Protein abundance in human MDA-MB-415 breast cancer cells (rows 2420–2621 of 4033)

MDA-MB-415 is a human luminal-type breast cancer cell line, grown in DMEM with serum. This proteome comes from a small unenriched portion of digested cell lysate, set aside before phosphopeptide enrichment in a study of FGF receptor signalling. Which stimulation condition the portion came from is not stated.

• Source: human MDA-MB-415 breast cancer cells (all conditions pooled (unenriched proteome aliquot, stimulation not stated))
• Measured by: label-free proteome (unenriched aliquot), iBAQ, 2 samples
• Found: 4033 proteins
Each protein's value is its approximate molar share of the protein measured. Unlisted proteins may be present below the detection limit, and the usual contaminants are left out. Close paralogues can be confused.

| Rank | Gene | Protein id | Amount (ppm) | Detected in |
| --- | --- | --- | --- | --- |
| 2420 | CD109 | Q6YHK3 | 20 | 2/2 |
| 2421 | CHMP1A | Q9HD42 | 20 | 2/2 |
| 2422 | PLEKHF2 | Q9H8W4 | 20 | 2/2 |
| 2423 | BLOC1S2 | Q6QNY1 | 20 | 1/2 |
| 2424 | DHRS1 | Q96LJ7 | 20 | 2/2 |
| 2425 | TMEM41A | Q96HV5 | 20 | 2/2 |
| 2426 | ALG13 | Q9NP73 | 20 | 2/2 |
| 2427 | ASF1A | Q9Y294 | 20 | 2/2 |
| 2428 | STIM1 | Q13586 | 20 | 2/2 |
| 2429 | UQCRFS1 | P47985 | 20 | 2/2 |
| 2430 | CANT1 | Q8WVQ1 | 20 | 2/2 |
| 2431 | TRIM16 | O95361 | 20 | 2/2 |
| 2432 | AARS2 | Q5JTZ9 | 20 | 2/2 |
| 2433 | CERT1 | Q9Y5P4 | 20 | 2/2 |
| 2434 | PLRG1 | O43660 | 20 | 2/2 |
| 2435 | POLDIP3 | Q9BY77 | 20 | 2/2 |
| 2436 | HLTF | Q14527 | 20 | 2/2 |
| 2437 | ALKBH5 | Q6P6C2 | 20 | 2/2 |
| 2438 | ZDHHC13 | Q8IUH4 | 20 | 2/2 |
| 2439 | CLPX | O76031 | 20 | 2/2 |
| 2440 | LZIC | Q8WZA0 | 20 | 2/2 |
| 2441 | ASMTL | O95671 | 20 | 2/2 |
| 2442 | NR2C2AP | Q86WQ0 | 20 | 2/2 |
| 2443 | CBX5 | P45973 | 20 | 2/2 |
| 2444 | RABL6 | Q3YEC7 | 20 | 2/2 |
| 2445 | MRPL23 | Q16540 | 20 | 2/2 |
| 2446 | CNOT3 | O75175 | 20 | 2/2 |
| 2447 | ATP6AP2 | O75787 | 20 | 2/2 |
| 2448 | SRC | P12931 | 20 | 2/2 |
| 2449 | TCF25 | Q9BQ70 | 20 | 2/2 |
| 2450 | LIG1 | P18858 | 20 | 2/2 |
| 2451 | EDC3 | Q96F86 | 20 | 2/2 |
| 2452 | STAM | Q92783 | 20 | 2/2 |
| 2453 | BDH2 | Q9BUT1 | 20 | 1/2 |
| 2454 | SH3BP1 | Q9Y3L3 | 20 | 2/2 |
| 2455 | SYTL1 | Q8IYJ3 | 20 | 2/2 |
| 2456 | SPC25 | Q9HBM1 | 20 | 2/2 |
| 2457 | ABCB10 | Q9NRK6 | 20 | 2/2 |
| 2458 | DRG2 | P55039 | 20 | 2/2 |
| 2459 | ARFGAP1 | Q8N6T3 | 20 | 2/2 |
| 2460 | SFXN3 | Q9BWM7 | 20 | 2/2 |
| 2461 | INTS14 | Q96SY0 | 20 | 2/2 |
| 2462 | SETD7 | Q8WTS6 | 20 | 2/2 |
| 2463 | DKC1 | O60832 | 19 | 2/2 |
| 2464 | DUSP23 | Q9BVJ7 | 19 | 2/2 |
| 2465 | TMX3 | Q96JJ7 | 19 | 2/2 |
| 2466 | RNF14 | Q9UBS8 | 19 | 2/2 |
| 2467 | TMEM165 | Q9HC07 | 19 | 2/2 |
| 2468 | COQ6 | Q9Y2Z9 | 19 | 2/2 |
| 2469 | BCS1L | Q9Y276 | 19 | 2/2 |
| 2470 | APPL1 | Q9UKG1 | 19 | 2/2 |
| 2471 | LRRC41 | Q15345 | 19 | 2/2 |
| 2472 | SAMHD1 | Q9Y3Z3 | 19 | 2/2 |
| 2473 | KIAA1217 | Q5T5P2 | 19 | 2/2 |
| 2474 | ADD3 | Q9UEY8 | 19 | 2/2 |
| 2475 | PDK3 | Q15120 | 19 | 2/2 |
| 2476 | CHCHD3 | Q9NX63 | 19 | 2/2 |
| 2477 | ARFGAP2 | Q8N6H7 | 19 | 2/2 |
| 2478 | DDR1 | Q08345 | 19 | 2/2 |
| 2479 | UAP1L1 | Q3KQV9 | 19 | 2/2 |
| 2480 | KIF2A | O00139 | 19 | 2/2 |
| 2481 | SMARCC2 | Q8TAQ2 | 19 | 2/2 |
| 2482 | SMARCE1 | Q969G3 | 19 | 2/2 |
| 2483 | PLCG1 | P19174 | 19 | 2/2 |
| 2484 | SLC25A17 | O43808 | 19 | 2/2 |
| 2485 | IFIH1 | Q9BYX4 | 19 | 2/2 |
| 2486 | IL1RN | P18510 | 19 | 2/2 |
| 2487 | CYP1B1 | Q16678 | 19 | 2/2 |
| 2488 | GMPPB | Q9Y5P6 | 19 | 2/2 |
| 2489 | TOM1 | O60784 | 19 | 2/2 |
| 2490 | GOLGA5 | Q8TBA6 | 19 | 2/2 |
| 2491 | TMX4 | Q9H1E5 | 19 | 2/2 |
| 2492 | PRKAA1 | Q13131 | 19 | 2/2 |
| 2493 | RMND5A | Q9H871 | 19 | 2/2 |
| 2494 | GOLM1 | Q8NBJ4 | 19 | 2/2 |
| 2495 | ATP6V0D1 | P61421 | 19 | 2/2 |
| 2496 | DNAJC17 | Q9NVM6 | 19 | 2/2 |
| 2497 | HDGFL2 | Q7Z4V5 | 19 | 2/2 |
| 2498 | BNIP2 | Q12982 | 19 | 2/2 |
| 2499 | DHX29 | Q7Z478 | 19 | 2/2 |
| 2500 | TSTD1 | Q8NFU3 | 19 | 2/2 |
| 2501 | LACTB2 | Q53H82 | 19 | 2/2 |
| 2502 | NDUFB5 | O43674 | 19 | 1/2 |
| 2503 | PNN | Q9H307 | 19 | 2/2 |
| 2504 | FAM91A1 | Q658Y4 | 19 | 2/2 |
| 2505 | LSM12 | Q3MHD2 | 19 | 2/2 |
| 2506 | CLU | P10909 | 19 | 2/2 |
| 2507 | SPINT1 | O43278 | 19 | 2/2 |
| 2508 | B4GALT7 | Q9UBV7 | 19 | 2/2 |
| 2509 | IRGQ | Q8WZA9 | 19 | 2/2 |
| 2510 | UBE2R2 | Q712K3 | 19 | 2/2 |
| 2511 | YTHDF2 | Q9Y5A9 | 19 | 2/2 |
| 2512 | POLR2B | P30876 | 19 | 2/2 |
| 2513 | RNF114 | Q9Y508 | 19 | 2/2 |
| 2514 | CZIB | Q9NWV4 | 19 | 2/2 |
| 2515 | IGBP1 | P78318 | 19 | 2/2 |
| 2516 | THOC6 | Q86W42 | 18 | 2/2 |
| 2517 | ACSF3 | Q4G176 | 18 | 2/2 |
| 2518 | ARHGAP17 | Q68EM7 | 18 | 2/2 |
| 2519 | CYP4F11 | Q9HBI6 | 18 | 2/2 |
| 2520 | GPX1 | P07203 | 18 | 2/2 |
| 2521 | SOAT1 | P35610 | 18 | 2/2 |
| 2522 | TRAPPC3 | O43617 | 18 | 1/2 |
| 2523 | ZW10 | O43264 | 18 | 2/2 |
| 2524 | CES1 | P23141 | 18 | 2/2 |
| 2525 | DLGAP5 | Q15398 | 18 | 2/2 |
| 2526 | QRICH1 | Q2TAL8 | 18 | 2/2 |
| 2527 | CCDC51 | Q96ER9 | 18 | 2/2 |
| 2528 | FERMT2 | Q96AC1 | 18 | 2/2 |
| 2529 | ARMC10 | Q8N2F6 | 18 | 2/2 |
| 2530 | SLFN5 | Q08AF3 | 18 | 2/2 |
| 2531 | CDCA5 | Q96FF9 | 18 | 1/2 |
| 2532 | NEK7 | Q8TDX7 | 18 | 2/2 |
| 2533 | EIF2B2 | P49770 | 18 | 2/2 |
| 2534 | EXOC2 | Q96KP1 | 18 | 2/2 |
| 2535 | STX3 | Q13277 | 18 | 2/2 |
| 2536 | MRPL14 | Q6P1L8 | 18 | 1/2 |
| 2537 | ALG10B/ALG10 | Q5I7T1 | 18 | 2/2 |
| 2538 | PNPO | Q9NVS9 | 18 | 1/2 |
| 2539 | SMARCA5 | O60264 | 18 | 2/2 |
| 2540 | PLOD2 | O00469 | 18 | 2/2 |
| 2541 | GPD1L | Q8N335 | 18 | 2/2 |
| 2542 | CASP8 | Q14790 | 18 | 2/2 |
| 2543 | UBE2Q1 | Q7Z7E8 | 18 | 2/2 |
| 2544 | MON2 | Q7Z3U7 | 18 | 2/2 |
| 2545 | TLE3 | Q04726 | 18 | 2/2 |
| 2546 | CNOT11 | Q9UKZ1 | 18 | 2/2 |
| 2547 | KLC4 | Q9NSK0 | 18 | 2/2 |
| 2548 | SIRT5 | Q9NXA8 | 18 | 2/2 |
| 2549 | STX7 | O15400 | 18 | 2/2 |
| 2550 | ISG20 | Q96AZ6 | 18 | 2/2 |
| 2551 | POMP | Q9Y244 | 18 | 2/2 |
| 2552 | RAB24 | Q969Q5 | 18 | 2/2 |
| 2553 | THUMPD3 | Q9BV44 | 18 | 2/2 |
| 2554 | DNAJC13 | O75165 | 18 | 2/2 |
| 2555 | TWF2 | Q6IBS0 | 18 | 2/2 |
| 2556 | MRPL20 | Q9BYC9 | 18 | 2/2 |
| 2557 | FKBP8 | Q14318 | 18 | 2/2 |
| 2558 | PAPOLA | P51003 | 18 | 2/2 |
| 2559 | UBR4 | Q5T4S7 | 18 | 2/2 |
| 2560 | CPPED1 | Q9BRF8 | 18 | 2/2 |
| 2561 | ELMO3 | Q96BJ8 | 18 | 2/2 |
| 2562 | MRPS26 | Q9BYN8 | 18 | 2/2 |
| 2563 | TRNT1 | Q96Q11 | 18 | 2/2 |
| 2564 | RHOT1 | Q8IXI2 | 17 | 2/2 |
| 2565 | MAPK13 | O15264 | 17 | 2/2 |
| 2566 | JPT2 | Q9H910 | 17 | 1/2 |
| 2567 | PARP9 | Q8IXQ6 | 17 | 2/2 |
| 2568 | CLPTM1 | O96005 | 17 | 2/2 |
| 2569 | EXOC5 | O00471 | 17 | 2/2 |
| 2570 | PHAX | Q9H814 | 17 | 2/2 |
| 2571 | SMYD5 | Q6GMV2 | 17 | 2/2 |
| 2572 | POLR2E | P19388 | 17 | 2/2 |
| 2573 | CERS6 | Q6ZMG9 | 17 | 2/2 |
| 2574 | ZFPL1 | O95159 | 17 | 2/2 |
| 2575 | SLC27A1 | Q6PCB7 | 17 | 2/2 |
| 2576 | CUL4A | Q13619 | 17 | 2/2 |
| 2577 | NDUFS4 | O43181 | 17 | 1/2 |
| 2578 | LDAH | Q9H6V9 | 17 | 2/2 |
| 2579 | RBFOX1 | I3L1D4 | 17 | 2/2 |
| 2580 | PANX1 | Q96RD7 | 17 | 2/2 |
| 2581 | SNW1 | Q13573 | 17 | 2/2 |
| 2582 | FDXR | P22570 | 17 | 2/2 |
| 2583 | CSTF3 | Q12996 | 17 | 2/2 |
| 2584 | DDX42 | Q86XP3 | 17 | 2/2 |
| 2585 | LIMA1 | Q9UHB6 | 17 | 2/2 |
| 2586 | THOC2 | Q8NI27 | 17 | 2/2 |
| 2587 | NFKB1 | P19838 | 17 | 2/2 |
| 2588 | NTPCR | Q9BSD7 | 17 | 2/2 |
| 2589 | YY1 | P25490 | 17 | 2/2 |
| 2590 | ATG4B | Q9Y4P1 | 17 | 2/2 |
| 2591 | GTF2F1 | P35269 | 17 | 2/2 |
| 2592 | MRPS6 | P82932 | 17 | 2/2 |
| 2593 | NEK9 | Q8TD19 | 17 | 2/2 |
| 2594 | SRPRA | P08240 | 17 | 2/2 |
| 2595 | SPTLC1 | O15269 | 17 | 2/2 |
| 2596 | DCAF7 | P61962 | 17 | 2/2 |
| 2597 | EIF2B5 | Q13144 | 17 | 2/2 |
| 2598 | MTX2 | O75431 | 17 | 2/2 |
| 2599 | CYP51A1 | Q16850 | 17 | 2/2 |
| 2600 | HSPA4L | O95757 | 17 | 2/2 |
| 2601 | ALG1 | Q9BT22 | 17 | 2/2 |
| 2602 | PTK2 | Q05397 | 17 | 2/2 |
| 2603 | GYS1 | P13807 | 17 | 2/2 |
| 2604 | SYMPK | Q92797 | 17 | 2/2 |
| 2605 | GTPBP4 | Q9BZE4 | 17 | 2/2 |
| 2606 | CDH3 | P22223 | 17 | 2/2 |
| 2607 | IAH1 | Q2TAA2 | 17 | 2/2 |
| 2608 | MAVS | Q7Z434 | 17 | 2/2 |
| 2609 | AGL | P35573 | 16 | 2/2 |
| 2610 | FKBP15 | Q5T1M5 | 16 | 2/2 |
| 2611 | PHF6 | Q8IWS0 | 16 | 2/2 |
| 2612 | AARSD1 | Q9BTE6 | 16 | 2/2 |
| 2613 | WRNIP1 | Q96S55 | 16 | 2/2 |
| 2614 | DDX20 | Q9UHI6 | 16 | 2/2 |
| 2615 | DCAKD | Q8WVC6 | 16 | 1/2 |
| 2616 | LRRC57 | Q8N9N7 | 16 | 2/2 |
| 2617 | CEACAM1 | P13688 | 16 | 2/2 |
| 2618 | UEVLD | Q8IX04 | 16 | 2/2 |
| 2619 | SF3B4 | Q15427 | 16 | 2/2 |
| 2620 | SPAG9 | O60271 | 16 | 2/2 |
| 2621 | CPVL | Q9H3G5 | 16 | 2/2 |